== IZH1 ADIPOR-like receptor IZH1 in Saccharomyces cerevisiae [Q03419] ==

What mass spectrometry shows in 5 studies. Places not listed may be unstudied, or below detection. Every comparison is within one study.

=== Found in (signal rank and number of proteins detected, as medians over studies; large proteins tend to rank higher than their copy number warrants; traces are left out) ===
• cultured cells: #3200 of 4800 (2 studies, 2700 to 3600)

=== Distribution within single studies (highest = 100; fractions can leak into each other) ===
• fractions of cultured cells: 6,000 g pellet 100, 3,000 g pellet 80, 1,000 g pellet 70, 78,000 g pellet 51, down to 24,000 g pellet 18

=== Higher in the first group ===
• rpn4 deletion vs wild type, both untreated [wild-type Saccharomyces cerevisiae cells grown in SCD medium]: 1.8-fold (n=4)
• 2 h recovery vs YPE growth, wild type [Saccharomyces cerevisiae cells]: 6.5-fold (n=3)

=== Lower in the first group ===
• tunicamycin (4 h) vs untreated [wild-type Saccharomyces cerevisiae cells grown in SCD medium]: quantified only in WT untreated (n=4)
• 8 mM DTT (2 h) vs untreated [whole-cell homogenate of Saccharomyces cerevisiae (strain SSY122) cells grown in SCD medium]: 2.4-fold (n=3)
• 2 ug/ml tunicamycin (3 h) vs untreated [whole-cell homogenate of Saccharomyces cerevisiae (strain SSY122) cells grown in SCD medium]: quantified only in untreated (n=3)